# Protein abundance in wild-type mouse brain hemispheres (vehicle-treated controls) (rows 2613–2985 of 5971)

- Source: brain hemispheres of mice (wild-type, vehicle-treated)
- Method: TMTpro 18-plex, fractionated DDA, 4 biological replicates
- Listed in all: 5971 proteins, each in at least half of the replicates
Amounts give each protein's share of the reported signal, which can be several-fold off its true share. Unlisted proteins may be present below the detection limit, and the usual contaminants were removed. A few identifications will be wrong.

- Tsc1 Hamartin [Q9EP53] — 65 ppm
- Rpl36a Large ribosomal subunit protein eL42 [P83882] — 65 ppm
- Tesc Calcineurin B homologous protein 3 [Q9JKL5] — 65 ppm
- Nup133 Nuclear pore complex protein Nup133 [Q8R0G9] — 65 ppm
- Ankrd34a Ankyrin repeat domain 34A [B2RW11] — 65 ppm
- Wipf2 WAS/WASL-interacting protein family member 2 [Q6PEV3] — 65 ppm
- Psmb2 Proteasome subunit beta type-2 [Q9R1P3] — 65 ppm
- Gabbr2 Gamma-aminobutyric acid type B receptor subunit 2 [Q80T41] — 65 ppm
- Trim32 E3 ubiquitin-protein ligase TRIM32 [Q8CH72] — 65 ppm
- Fam98b Protein FAM98B [Q80VD1] — 65 ppm
- Cpsf6 Cleavage and polyadenylation specificity factor subunit 6 [Q6NVF9] — 65 ppm
- C2cd5 C2 domain-containing protein 5 [Q7TPS5] — 65 ppm
- Tns1 Tensin-1 [E9Q0S6] — 65 ppm
- Hypk Huntingtin-interacting protein K [Q9CR41] — 65 ppm
- Anpep Aminopeptidase N [P97449] — 65 ppm
- Atg4b Cysteine protease ATG4B [Q8BGE6] — 65 ppm
- Smarca4 SWI/SNF-related matrix-associated actin-dependent regulator of chromatin subfamily A member 4 [Q3TKT4] — 65 ppm
- Zmpste24 CAAX prenyl protease 1 homolog [Q80W54] — 65 ppm
- Upf2 Regulator of nonsense transcripts 2 [A2AT37] — 65 ppm
- Nap1l5 Nucleosome assembly protein 1-like 5 [Q9JJF0] — 64 ppm
- Sumo1 Small ubiquitin-related modifier 1 [P63166] — 64 ppm
- Shmt2 Serine hydroxymethyltransferase, mitochondrial [Q9CZN7] — 64 ppm
- Ado 2-aminoethanethiol dioxygenase [Q6PDY2] — 64 ppm
- Rpl35a Large ribosomal subunit protein eL33 [O55142] — 64 ppm
- Elp6 Elongator complex protein 6 [Q8BK75] — 64 ppm
- Usp4 Ubiquitin carboxyl-terminal hydrolase 4 [P35123] — 64 ppm
- Prkra Interferon-inducible double-stranded RNA-dependent protein kinase activator A [Q9WTX2] — 64 ppm
- Ipcef1 Interactor protein for cytohesin exchange factors 1 [Q5DU31] — 64 ppm
- Carm1 Histone-arginine methyltransferase CARM1 [Q9WVG6] — 64 ppm
- Cpt1c Palmitoyl thioesterase CPT1C [Q8BGD5] — 64 ppm
- Cisd2 CDGSH iron-sulfur domain-containing protein 2 [Q9CQB5] — 64 ppm
- Atp2c1 Calcium-transporting ATPase type 2C member 1 [Q80XR2] — 64 ppm
- Ankmy2 Ankyrin repeat and MYND domain-containing protein 2 [Q3TPE9] — 64 ppm
- Ppp1r2 Protein phosphatase inhibitor 2 [Q9DCL8] — 64 ppm
- Vps8 Vacuolar protein sorting-associated protein 8 homolog [Q0P5W1] — 64 ppm
- Endod1 Endonuclease domain-containing 1 protein [Q8C522] — 63 ppm
- Cpd Carboxypeptidase D [O89001] — 63 ppm
- Mrpl40 Large ribosomal subunit protein mL40 [Q9Z2Q5] — 63 ppm
- Prmt5 Protein arginine N-methyltransferase 5 [Q8CIG8] — 63 ppm
- Cpt2 Carnitine O-palmitoyltransferase 2, mitochondrial [P52825] — 63 ppm
- Gipc1 PDZ domain-containing protein GIPC1 [Q9Z0G0] — 63 ppm
- Sez6l2 Seizure 6-like protein 2 [Q4V9Z5] — 63 ppm
- Ptpn1 Tyrosine-protein phosphatase non-receptor type 1 [P35821] — 63 ppm
- Skic8 Superkiller complex protein 8 [Q9ERF3] — 63 ppm
- Ptges2 Prostaglandin E synthase 2 [Q8BWM0] — 63 ppm
- Ndufb9 NADH dehydrogenase [ubiquinone] 1 beta subcomplex subunit 9 [Q9CQJ8] — 63 ppm
- Map2k7 Dual specificity mitogen-activated protein kinase kinase 7 [Q8CE90] — 63 ppm
- Vamp2 Vesicle-associated membrane protein 2 [P63044] — 63 ppm
- Gprasp2 G-protein coupled receptor-associated sorting protein 2 [Q8BUY8] — 63 ppm
- Opa3 Optic atrophy 3 protein homolog [Q505D7] — 63 ppm
- Rftn2 Raftlin-2 [Q8CHX7] — 63 ppm
- Fundc2 FUN14 domain-containing protein 2 [Q9D6K8] — 63 ppm
- Mydgf Myeloid-derived growth factor [Q9CPT4] — 63 ppm
- Dapk3 Death-associated protein kinase 3 [O54784] — 63 ppm
- Slc24a2 Sodium/potassium/calcium exchanger 2 [Q8BUN9] — 63 ppm
- Aspscr1 Tether containing UBX domain for GLUT4 [Q8VBT9] — 62 ppm
- Gmds GDP-mannose 4,6 dehydratase [Q8K0C9] — 62 ppm
- Adprs ADP-ribosylhydrolase ARH3 [Q8CG72] — 62 ppm
- Fhit Bis(5'-adenosyl)-triphosphatase [O89106] — 62 ppm
- Htra1 Serine protease HTRA1 [Q9R118] — 62 ppm
- Epm2aip1 EPM2A-interacting protein 1 [Q8VEH5] — 62 ppm
- Ift22 Intraflagellar transport protein 22 homolog [Q9DAI2] — 62 ppm
- Hint2 Adenosine 5'-monophosphoramidase HINT2 [Q9D0S9] — 62 ppm
- Arpin Arpin [Q9D0A3] — 62 ppm
- Lmo7 LIM domain only 7 [E9PYI7] — 62 ppm
- Acap2 Arf-GAP with coiled-coil, ANK repeat and PH domain-containing protein 2 [Q6ZQK5] — 62 ppm
- Ca4 Carbonic anhydrase 4 [Q64444] — 62 ppm
- Rbm8a RNA-binding protein 8A [Q9CWZ3] — 62 ppm
- Hecw2 E3 ubiquitin-protein ligase HECW2 [Q6I6G8] — 62 ppm
- Ranbp9 Ran-binding protein 9 [P69566] — 62 ppm
- Ppp1r8 Nuclear inhibitor of protein phosphatase 1 [Q8R3G1] — 62 ppm
- Akap10 A-kinase anchor protein 10, mitochondrial [O88845] — 62 ppm
- Pcbd2 Pterin-4-alpha-carbinolamine dehydratase 2 [Q9CZL5] — 62 ppm
- Cox7a2l Cytochrome c oxidase subunit 7A2-like, mitochondrial [Q61387] — 62 ppm
- F8a1 40-kDa huntingtin-associated protein [Q00558] — 62 ppm
- Ntng1 Netrin-G1 [Q8R4G0] — 62 ppm
- Pcyox1l Prenylcysteine oxidase 1-like [Q8C7K6] — 62 ppm
- Extl2 Exostosin-like 2 [Q9ES89] — 62 ppm
- Csnk1e Casein kinase I isoform epsilon [Q9JMK2] — 62 ppm
- Dtd1 D-aminoacyl-tRNA deacylase 1 [Q9DD18] — 62 ppm
- Hmgn2 Non-histone chromosomal protein HMG-17 [P09602] — 61 ppm
- Hmga1 High mobility group protein HMG-I/HMG-Y [P17095] — 61 ppm
- Rras2 Ras-related protein R-Ras2 [P62071] — 61 ppm
- Pde12 2',5'-phosphodiesterase 12 [Q3TIU4] — 61 ppm
- Tgm2 Protein-glutamine gamma-glutamyltransferase 2 [P21981] — 61 ppm
- Znf207 BUB3-interacting and GLEBS motif-containing protein ZNF207 [Q9JMD0] — 61 ppm
- Ogfr Opioid growth factor receptor [Q99PG2] — 61 ppm
- Fahd1 Oxaloacetate tautomerase FAHD1, mitochondrial [Q8R0F8] — 61 ppm
- Atxn2 Ataxin-2 [O70305] — 61 ppm
- Ero1a ERO1-like protein alpha [Q8R180] — 61 ppm
- Abraxas2 BRISC complex subunit Abraxas 2 [Q3TCJ1] — 61 ppm
- Ppfia4 Liprin-alpha 4 [B8QI36] — 61 ppm
- Ccny Cyclin-Y [Q8BGU5] — 61 ppm
- Adar Double-stranded RNA-specific adenosine deaminase [Q99MU3] — 61 ppm
- Fbll1 RNA 2'-O-methyltransferase FBLL1 [Q80WS3] — 61 ppm
- Ahsg Alpha-2-HS-glycoprotein [P29699] — 61 ppm
- Synpr Synaptoporin [Q8BGN8] — 61 ppm
- Fau Ubiquitin-like FUBI-ribosomal protein eS30 fusion protein [P62862] — 61 ppm
- Pabpn1 Polyadenylate-binding protein 2 [Q8CCS6] — 61 ppm
- Gclm Glutamate--cysteine ligase regulatory subunit [O09172] — 61 ppm
- Slc12a6 Solute carrier family 12 member 6 [Q924N4] — 61 ppm
- Mrpl30 Large ribosomal subunit protein uL30m [Q9D7N6] — 61 ppm
- Brk1 Protein BRICK1 [Q91VR8] — 61 ppm
- Rabgef1 Rab5 GDP/GTP exchange factor [Q9JM13] — 61 ppm
- Gabrg2 Gamma-aminobutyric acid receptor subunit gamma-2 [P22723] — 60 ppm
- Evi5l Ecotropic viral integration site 5 like [H3BL92] — 60 ppm
- Rps26 Small ribosomal subunit protein eS26 [P62855] — 60 ppm
- Nqo2 Ribosyldihydronicotinamide dehydrogenase [quinone] [Q9JI75] — 60 ppm
- Sort1 Sortilin [Q6PHU5] — 60 ppm
- Hapln4 Hyaluronan and proteoglycan link protein 4 [Q80WM4] — 60 ppm
- Hnmt Histamine N-methyltransferase [Q91VF2] — 60 ppm
- Shisa7 Protein shisa-7 [Q8C3Q5] — 60 ppm
- L2hgdh L-2-hydroxyglutarate dehydrogenase, mitochondrial [Q91YP0] — 60 ppm
- Psmd9 26S proteasome non-ATPase regulatory subunit 9 [Q9CR00] — 60 ppm
- Cbarp Voltage-dependent calcium channel beta subunit-associated regulatory protein [Q66L44] — 60 ppm
- Nup62 Nuclear pore glycoprotein p62 [Q63850] — 60 ppm
- Wipf3 WAS/WASL-interacting protein family member 3 [P0C7L0] — 60 ppm
- Cacng8 Voltage-dependent calcium channel gamma-8 subunit [Q8VHW2] — 60 ppm
- Vps36 Vacuolar protein-sorting-associated protein 36 [Q91XD6] — 60 ppm
- Tmed10 Transmembrane emp24 domain-containing protein 10 [Q9D1D4] — 60 ppm
- Slc30a3 Probable proton-coupled zinc antiporter SLC30A3 [P97441] — 60 ppm
- Aacs Acetoacetyl-CoA synthetase [Q9D2R0] — 60 ppm
- Akap7 A-kinase anchor protein 7 isoform alpha [O55074] — 60 ppm
- Naga Alpha-N-acetylgalactosaminidase [Q9QWR8] — 60 ppm
- Jakmip3 Janus kinase and microtubule-interacting protein 3 [Q5DTN8] — 60 ppm
- Nudt11/Nudt10 Diphosphoinositol polyphosphate phosphohydrolase 3-beta [P0C028] — 60 ppm
- Aimp2 Aminoacyl tRNA synthase complex-interacting multifunctional protein 2 [Q8R010] — 60 ppm
- Smu1 WD40 repeat-containing protein SMU1 [Q3UKJ7] — 60 ppm
- Traf3 TNF receptor-associated factor 3 [Q60803] — 60 ppm
- Poglut1 Protein O-glucosyltransferase 1 [Q8BYB9] — 60 ppm
- Ap3m2 AP-3 complex subunit mu-2 [Q8R2R9] — 59 ppm
- Psmd14 26S proteasome non-ATPase regulatory subunit 14 [O35593] — 59 ppm
- Bola2 BolA-like protein 2 [Q8BGS2] — 59 ppm
- Prrc1 Protein PRRC1 [Q3UPH1] — 59 ppm
- Mfge8 Lactadherin [P21956] — 59 ppm
- Rsu1 Ras suppressor protein 1 [Q01730] — 59 ppm
- Bpgm Bisphosphoglycerate mutase [P15327] — 59 ppm
- Rpl30 Large ribosomal subunit protein eL30 [P62889] — 59 ppm
- Sestd1 SEC14 domain and spectrin repeat-containing protein 1 [Q80UK0] — 59 ppm
- Mpdz Multiple PDZ domain protein [Q8VBX6] — 59 ppm
- Dap3 Small ribosomal subunit protein mS29 [Q9ER88] — 59 ppm
- Xpo5 Exportin-5 [Q924C1] — 59 ppm
- Ssrp1 FACT complex subunit SSRP1 [Q08943] — 59 ppm
- Chga Chromogranin-A [P26339] — 59 ppm
- P33monox Putative monooxygenase p33MONOX [Q9DBN4] — 59 ppm
- Tmx1 Thioredoxin-related transmembrane protein 1 [Q8VBT0] — 59 ppm
- Fkbp8 Peptidyl-prolyl cis-trans isomerase FKBP8 [O35465] — 59 ppm
- Ube2v2 Ubiquitin-conjugating enzyme E2 variant 2 [Q9D2M8] — 59 ppm
- Wdr11 WD repeat-containing protein 11 [Q8K1X1] — 59 ppm
- Cnnm2 Metal transporter CNNM2 [Q3TWN3] — 59 ppm
- Tmem222 Transmembrane protein 222 [Q8BVA2] — 59 ppm
- Ptbp1 Polypyrimidine tract-binding protein 1 [P17225] — 59 ppm
- Aprt Adenine phosphoribosyltransferase [P08030] — 59 ppm
- Scn2b Sodium channel regulatory subunit beta-2 [Q56A07] — 59 ppm
- Hdac4 Histone deacetylase 4 [Q6NZM9] — 58 ppm
- Psmd8 26S proteasome non-ATPase regulatory subunit 8 [Q9CX56] — 58 ppm
- Dnajb6 DnaJ homolog subfamily B member 6 [O54946] — 58 ppm
- Isca1 Iron-sulfur cluster assembly 1 homolog, mitochondrial [Q9D924] — 58 ppm
- Tamm41 Phosphatidate cytidylyltransferase, mitochondrial [Q3TUH1] — 58 ppm
- Ubxn4 UBX domain-containing protein 4 [Q8VCH8] — 58 ppm
- Osbp2 Oxysterol-binding protein 2 [Q5QNQ6] — 58 ppm
- Esyt1 Extended synaptotagmin-1 [Q3U7R1] — 58 ppm
- Hebp1 Heme-binding protein 1 [Q9R257] — 58 ppm
- Rwdd1 RWD domain-containing protein 1 [Q9CQK7] — 58 ppm
- Hacd2 Very-long-chain (3R)-3-hydroxyacyl-CoA dehydratase 2 [Q9D3B1] — 58 ppm
- Gria4 Glutamate receptor [G5E863] — 58 ppm
- Syt11 Synaptotagmin-11 [Q9R0N3] — 58 ppm
- Uap1l1 UDP-N-acetylhexosamine pyrophosphorylase-like protein 1 [Q3TW96] — 58 ppm
- Ccdc90b Coiled-coil domain-containing protein 90B, mitochondrial [Q8C3X2] — 58 ppm
- Ptprj Receptor-type tyrosine-protein phosphatase eta [Q64455] — 58 ppm
- Faah Fatty-acid amide hydrolase 1 [O08914] — 58 ppm
- Emc2 ER membrane protein complex subunit 2 [Q9CRD2] — 58 ppm
- Stxbp6 Syntaxin-binding protein 6 [Q8R3T5] — 58 ppm
- Stxbp3 Syntaxin-binding protein 3 [Q60770] — 57 ppm
- Bclaf1 Bcl-2-associated transcription factor 1 [Q8K019] — 57 ppm
- Sema4a Semaphorin-4A [Q62178] — 57 ppm
- Acads Short-chain specific acyl-CoA dehydrogenase, mitochondrial [Q07417] — 57 ppm
- Becn1 Beclin-1 [O88597] — 57 ppm
- Wdr41 WD repeat-containing protein 41 [Q3UDP0] — 57 ppm
- Wdr26 WD repeat-containing protein 26 [Q8C6G8] — 57 ppm
- Rims3 Regulating synaptic membrane exocytosis protein 3 [Q80U57] — 57 ppm
- Cmbl Carboxymethylenebutenolidase homolog [Q8R1G2] — 57 ppm
- Pgm2 Phosphopentomutase [Q7TSV4] — 57 ppm
- Trappc10 Trafficking protein particle complex subunit 10 [Q3TLI0] — 57 ppm
- Plekha5 Pleckstrin homology domain containing, family A member 5 [E9Q6H8] — 57 ppm
- Dock7 Dedicator of cytokinesis protein 7 [Q8R1A4] — 57 ppm
- Ccdc47 PAT complex subunit CCDC47 [Q9D024] — 57 ppm
- Necab2 N-terminal EF-hand calcium-binding protein 2 [Q91ZP9] — 57 ppm
- Phpt1 14 kDa phosphohistidine phosphatase [Q9DAK9] — 57 ppm
- Serpinh1 Serpin H1 [P19324] — 57 ppm
- Slc4a3 Anion exchange protein 3 [P16283] — 57 ppm
- Gabra3 Gamma-aminobutyric acid receptor subunit alpha-3 [P26049] — 57 ppm
- Sel1l Protein sel-1 homolog 1 [Q9Z2G6] — 57 ppm
- Map6d1 MAP6 domain-containing protein 1 [Q14BB9] — 57 ppm
- Itga6 Integrin alpha-6 [Q61739] — 57 ppm
- Ubfd1 Ubiquitin domain-containing protein UBFD1 [Q78JW9] — 57 ppm
- Rab33a Ras-related protein Rab-33A [P97950] — 57 ppm
- Son Protein SON [Q9QX47] — 57 ppm
- Itm2b Integral membrane protein 2B [O89051] — 57 ppm
- Mccc2 Methylcrotonoyl-CoA carboxylase beta chain, mitochondrial [Q3ULD5] — 56 ppm
- Dis3l2 DIS3-like exonuclease 2 [Q8CI75] — 56 ppm
- Snrpc U1 small nuclear ribonucleoprotein C [Q62241] — 56 ppm
- Eefsec Selenocysteine-specific elongation factor [Q9JHW4] — 56 ppm
- Hnrnpf Heterogeneous nuclear ribonucleoprotein F [Q9Z2X1] — 56 ppm
- Nt5c2 Cytosolic purine 5'-nucleotidase [Q3V1L4] — 56 ppm
- Chmp7 Charged multivesicular body protein 7 [Q8R1T1] — 56 ppm
- Fam163b Protein FAM163B [Q8BUM6] — 56 ppm
- Ppp2r5b Serine/threonine-protein phosphatase 2A 56 kDa regulatory subunit beta isoform [Q6PD28] — 56 ppm
- Pdzd8 PDZ domain-containing protein 8 [B9EJ80] — 56 ppm
- Ube2d2/Ube2d3 Ubiquitin-conjugating enzyme E2 D2 [P62838] — 56 ppm
- Faf2 FAS-associated factor 2 [Q3TDN2] — 56 ppm
- Sco1 Protein SCO1 homolog, mitochondrial [Q5SUC9] — 56 ppm
- Cdh10 Cadherin-10 [P70408] — 56 ppm
- Zer1 Protein zer-1 homolog [Q80ZJ6] — 56 ppm
- Pcnp PEST proteolytic signal-containing nuclear protein [Q6P8I4] — 56 ppm
- Ttll12 Tubulin--tyrosine ligase-like protein 12 [Q3UDE2] — 56 ppm
- Ica1 Islet cell autoantigen 1 [P97411] — 56 ppm
- Sugp2 SURP and G-patch domain-containing protein 2 [Q8CH09] — 55 ppm
- Eif5a2 Eukaryotic translation initiation factor 5A-2 [Q8BGY2] — 55 ppm
- Tbc1d9b TBC1 domain family member 9B [Q5SVR0] — 55 ppm
- Cetn2 Centrin-2 [Q9R1K9] — 55 ppm
- Col6a3 Collagen, type VI, alpha 3 [J3QQ16] — 55 ppm
- Smpd1 Sphingomyelin phosphodiesterase [Q04519] — 55 ppm
- Lrrfip1 Leucine-rich repeat flightless-interacting protein 1 [Q3UZ39] — 55 ppm
- Fdxr NADPH:adrenodoxin oxidoreductase, mitochondrial [Q61578] — 55 ppm
- Fkbp15 FK506-binding protein 15 [Q6P9Q6] — 55 ppm
- Tubb2a Tubulin beta-2A chain [Q7TMM9] — 55 ppm
- Rpl32 Large ribosomal subunit protein eL32 [P62911] — 55 ppm
- Cav1 Caveolin-1 [P49817] — 55 ppm
- Emd Emerin [O08579] — 55 ppm
- Q8C3W1 Uncharacterized protein C1orf198 homolog — 55 ppm
- Tiam2 Rho guanine nucleotide exchange factor TIAM2 [Q6ZPF3] — 55 ppm
- Usp10 Ubiquitin carboxyl-terminal hydrolase 10 [P52479] — 55 ppm
- Birc6 Dual E2 ubiquitin-conjugating enzyme/E3 ubiquitin-protein ligase BIRC6 [O88738] — 55 ppm
- Rps23 Small ribosomal subunit protein uS12 [P62267] — 55 ppm
- Ampd3 AMP deaminase 3 [O08739] — 55 ppm
- Smpd3 Sphingomyelin phosphodiesterase 3 [Q9JJY3] — 55 ppm
- Tusc2 Tumor suppressor candidate 2 [Q9WVF8] — 55 ppm
- Lrba Lipopolysaccharide-responsive and beige-like anchor protein [Q9ESE1] — 55 ppm
- Arf1/Arf3/Arf2 ADP-ribosylation factor 1 [P84078] — 54 ppm
- Hapln2 Hyaluronan and proteoglycan link protein 2 [Q9ESM3] — 54 ppm
- Ppp1r37 Protein phosphatase 1 regulatory subunit 37 [Q8BKR5] — 54 ppm
- Gys1 Glycogen [starch] synthase, muscle [Q9Z1E4] — 54 ppm
- Uqcc2 Ubiquinol-cytochrome c reductase complex assembly factor 2 [Q9CQY6] — 54 ppm
- Armc1 Armadillo repeat-containing protein 1 [Q9D7A8] — 54 ppm
- Tbcel Tubulin-specific chaperone cofactor E-like protein [Q8C5W3] — 54 ppm
- Phaf1 Phagosome assembly factor 1 [Q922R1] — 54 ppm
- Tbcc Tubulin-specific chaperone C [Q8VCN9] — 54 ppm
- Lrrfip2 Leucine-rich repeat flightless-interacting protein 2 [Q91WK0] — 54 ppm
- Gng11 Guanine nucleotide-binding protein G(I)/G(S)/G(O) subunit gamma-11 [P61953] — 54 ppm
- Bcat2 Branched-chain-amino-acid aminotransferase, mitochondrial [O35855] — 54 ppm
- Coro6 Coronin-6 [Q920M5] — 54 ppm
- Rtn4ip1 NAD(P)H oxidoreductase RTN4IP1, mitochondrial [Q924D0] — 54 ppm
- Smarcb1 SWI/SNF-related matrix-associated actin-dependent regulator of chromatin subfamily B member 1 [Q9Z0H3] — 54 ppm
- Kras GTPase KRas [P32883] — 54 ppm
- Rgs20 Regulator of G-protein signaling 20 [Q9QZB1] — 54 ppm
- Psme2 Proteasome activator complex subunit 2 [P97372] — 54 ppm
- Pla2g7 Platelet-activating factor acetylhydrolase [Q60963] — 54 ppm
- Mindy1 Ubiquitin carboxyl-terminal hydrolase MINDY-1 [Q76LS9] — 54 ppm
- Nrbp2 Nuclear receptor-binding protein 2 [Q91V36] — 54 ppm
- Reep2 Receptor expression-enhancing protein 2 [Q8VCD6] — 54 ppm
- Rab9a Ras-related protein Rab-9A [Q9R0M6] — 54 ppm
- Trappc12 Trafficking protein particle complex subunit 12 [Q8K2L8] — 54 ppm
- Aip AH receptor-interacting protein [O08915] — 54 ppm
- Ildr2 Immunoglobulin-like domain-containing receptor 2 [B5TVM2] — 54 ppm
- Tmcc3 Transmembrane and coiled-coil domain protein 3 [Q8R310] — 54 ppm
- Fam162a Protein FAM162A [Q9D6U8] — 54 ppm
- Paox Peroxisomal N(1)-acetyl-spermine/spermidine oxidase [Q8C0L6] — 54 ppm
- Nsg2 Neuronal vesicle trafficking-associated protein 2 [P47759] — 54 ppm
- Dcaf8 DDB1- and CUL4-associated factor 8 [Q8N7N5] — 54 ppm
- Ptms Parathymosin [Q9D0J8] — 54 ppm
- Prmt8 Protein arginine N-methyltransferase 8 [Q6PAK3] — 53 ppm
- Enoph1 Enolase-phosphatase E1 [Q8BGB7] — 53 ppm
- Prrc2a Protein PRRC2A [Q7TSC1] — 53 ppm
- Spg7 Mitochondrial inner membrane m-AAA protease component paraplegin [Q3ULF4] — 53 ppm
- Pmpcb Mitochondrial-processing peptidase subunit beta [Q9CXT8] — 53 ppm
- Cast Calpastatin [P51125] — 53 ppm
- Prkab2 5'-AMP-activated protein kinase subunit beta-2 [Q6PAM0] — 53 ppm
- Ctps1 CTP synthase 1 [P70698] — 53 ppm
- Ufc1 Ubiquitin-fold modifier-conjugating enzyme 1 [Q9CR09] — 53 ppm
- Sh2b1 SH2B adapter protein 1 [Q91ZM2] — 53 ppm
- Klc4 Kinesin light chain 4 [Q9DBS5] — 53 ppm
- Ubl4a Ubiquitin-like protein 4A [P21126] — 53 ppm
- Mrpl50 Large ribosomal subunit protein mL50 [Q8VDT9] — 53 ppm
- Sri Sorcin [Q6P069] — 53 ppm
- Polr2m Polymerase (RNA) II (DNA directed) polypeptide M [A0A3B2WBC6] — 53 ppm
- Igsf21 Immunoglobulin superfamily member 21 [Q7TNR6] — 53 ppm
- Gbe1 1,4-alpha-glucan-branching enzyme [Q9D6Y9] — 53 ppm
- Gmppb Mannose-1-phosphate guanylyltransferase catalytic subunit beta [Q8BTZ7] — 53 ppm
- Setd3 Actin-histidine N-methyltransferase [Q91WC0] — 53 ppm
- Naa35 N-alpha-acetyltransferase 35, NatC auxiliary subunit [Q6PHQ8] — 53 ppm
- Pacsin3 Protein kinase C and casein kinase II substrate protein 3 [Q99JB8] — 53 ppm
- Thnsl1 Threonine synthase-like 1 [Q8BH55] — 53 ppm
- Dgkg Diacylglycerol kinase gamma [Q91WG7] — 52 ppm
- Nudt21 Cleavage and polyadenylation specificity factor subunit 5 [Q9CQF3] — 52 ppm
- Ethe1 Persulfide dioxygenase ETHE1, mitochondrial [Q9DCM0] — 52 ppm
- Dnajc19 Mitochondrial import inner membrane translocase subunit TIM14 [Q9CQV7] — 52 ppm
- Hnrnph2 Heterogeneous nuclear ribonucleoprotein H2 [P70333] — 52 ppm
- Ppp2r2d Serine/threonine-protein phosphatase 2A 55 kDa regulatory subunit B delta isoform [Q925E7] — 52 ppm
- Bles03 UPF0696 protein C11orf68 homolog [Q8VD62] — 52 ppm
- Ap3s2 AP-3 complex subunit sigma-2 [Q8BSZ2] — 52 ppm
- Cryzl2 Quinone oxidoreductase-like protein 2 [Q3UNZ8] — 52 ppm
- Slc39a12 Zinc transporter ZIP12 [Q5FWH7] — 52 ppm
- Trpv2 Transient receptor potential cation channel subfamily V member 2 [Q9WTR1] — 52 ppm
- Snw1 SNW domain-containing protein 1 [Q9CSN1] — 52 ppm
- Atrx Transcriptional regulator ATRX [Q61687] — 52 ppm
- Stx4 Syntaxin-4 [P70452] — 52 ppm
- Atg5 Autophagy protein 5 [Q99J83] — 52 ppm
- Syngr1 Synaptogyrin-1 [O55100] — 52 ppm
- Ptprn Receptor-type tyrosine-protein phosphatase-like N [Q60673] — 52 ppm
- Rpl28 Large ribosomal subunit protein eL28 [P41105] — 52 ppm
- Rptor Regulatory-associated protein of mTOR [Q8K4Q0] — 52 ppm
- Ptgr3 Prostaglandin reductase-3 [Q8BGC4] — 52 ppm
- Dcun1d1 DCN1-like protein 1 [Q9QZ73] — 52 ppm
- Prpf6 Pre-mRNA-processing factor 6 [Q91YR7] — 52 ppm
- Wdr91 WD repeat-containing protein 91 [Q7TMQ7] — 52 ppm
- Dgke Diacylglycerol kinase epsilon [Q9R1C6] — 52 ppm
- Actl6b Actin-like protein 6B [Q99MR0] — 52 ppm
- Selenom Selenoprotein M [Q8VHC3] — 52 ppm
- Sult4a1 Sulfotransferase 4A1 [P63046] — 52 ppm
- Nub1 NEDD8 ultimate buster 1 [P54729] — 51 ppm
- Stt3a Dolichyl-diphosphooligosaccharide--protein glycosyltransferase subunit STT3A [P46978] — 51 ppm
- Smarce1 SWI/SNF-related matrix-associated actin-dependent regulator of chromatin subfamily E member 1 [O54941] — 51 ppm
- Stat5b/Stat5a Signal transducer and activator of transcription 5B [P42232] — 51 ppm
- Sar1b Small COPII coat GTPase SAR1B [Q9CQC9] — 51 ppm
- Asph Aspartyl/asparaginyl beta-hydroxylase [Q8BSY0] — 51 ppm
- Slc14a1 Urea transporter 1 [Q8VHL0] — 51 ppm
- Fry Protein furry homolog [E9Q8I9] — 51 ppm
- Hdac6 Protein deacetylase HDAC6 [Q9Z2V5] — 51 ppm
- Rgs17 Regulator of G-protein signaling 17 [Q9QZB0] — 51 ppm
- Spred1 Sprouty-related, EVH1 domain-containing protein 1 [Q924S8] — 51 ppm
- Mrpl23 Large ribosomal subunit protein uL23m [O35972] — 51 ppm
- Mboat7 Membrane-bound acylglycerophosphatidylinositol O-acyltransferase MBOAT7 [Q8CHK3] — 51 ppm
- Xrn2 5'-3' exoribonuclease 2 [Q9DBR1] — 51 ppm
- Mia2 MIA SH3 domain ER export factor 2 [H3BKL6] — 51 ppm
- Prps2 Ribose-phosphate pyrophosphokinase 2 [Q9CS42] — 51 ppm
- Gss Glutathione synthetase [P51855] — 51 ppm
- Cbx5 Chromobox protein homolog 5 [Q61686] — 51 ppm
- Pde4a 3',5'-cyclic-AMP phosphodiesterase 4A [O89084] — 51 ppm
- Iba57 Iron-sulfur cluster assembly factor IBA57, mitochondrial [Q8CAK1] — 51 ppm
- Lpgat1 Acyl-CoA:lysophosphatidylglycerol acyltransferase 1 [Q91YX5] — 51 ppm
- Dyrk1a Dual specificity tyrosine-phosphorylation-regulated kinase 1A [Q61214] — 51 ppm
- Cacna1b Voltage-dependent N-type calcium channel subunit alpha [A2AIR7] — 51 ppm
- Stk39 STE20/SPS1-related proline-alanine-rich protein kinase [Q9Z1W9] — 51 ppm
- Sub1 Activated RNA polymerase II transcriptional coactivator p15 [P11031] — 51 ppm
- Znf326 DBIRD complex subunit ZNF326 [O88291] — 51 ppm
- Cox7a2 Cytochrome c oxidase subunit 7A2, mitochondrial [P48771] — 51 ppm
- Gmpr GMP reductase 1 [Q9DCZ1] — 50 ppm
- Scrg1 Scrapie-responsive protein 1 [O88745] — 50 ppm
- Aamdc Mth938 domain-containing protein [Q8R0P4] — 50 ppm
- Uckl1 Uridine-cytidine kinase-like 1 [Q91YL3] — 50 ppm
- Pgap1 GPI inositol-deacylase [Q3UUQ7] — 50 ppm
- Bcar1 Breast cancer anti-estrogen resistance protein 1 [Q61140] — 50 ppm
- Dhx29 ATP-dependent RNA helicase DHX29 [Q6PGC1] — 50 ppm
- Adcy3 Adenylate cyclase type 3 [Q8VHH7] — 50 ppm
- Timm8b Mitochondrial import inner membrane translocase subunit Tim8 B [P62077] — 50 ppm
- Lin7b Protein lin-7 homolog B [O88951] — 50 ppm
- Stim2 Stromal interaction molecule 2 [P83093] — 50 ppm
- Kyat3 Kynurenine--oxoglutarate transaminase 3 [Q71RI9] — 50 ppm
- Ccz1 Vacuolar fusion protein CCZ1 homolog [Q8C1Y8] — 50 ppm
- Igbp1 Immunoglobulin-binding protein 1 [Q61249] — 50 ppm
- Faf1 FAS-associated factor 1 [P54731] — 50 ppm
- Hccs Holocytochrome c-type synthase [P53702] — 50 ppm
- Plxna2 Plexin-A2 [P70207] — 50 ppm
- Snx9 Sorting nexin-9 [Q91VH2] — 50 ppm
- Nolc1 Nucleolar and coiled-body phosphoprotein 1 [E9Q5C9] — 50 ppm
- Dusp15 Dual specificity protein phosphatase 15 [Q8R4V2] — 50 ppm
- Ptcd3 Small ribosomal subunit protein mS39 [Q14C51] — 50 ppm
- Gng12 Guanine nucleotide-binding protein G(I)/G(S)/G(O) subunit gamma-12 [Q9DAS9] — 50 ppm
- Elmo1 Engulfment and cell motility protein 1 [Q8BPU7] — 50 ppm
- Rmnd1 Required for meiotic nuclear division protein 1 homolog [Q8CI78] — 49 ppm
- Gatm Glycine amidinotransferase, mitochondrial [Q9D964] — 49 ppm
- Comt Catechol O-methyltransferase [O88587] — 49 ppm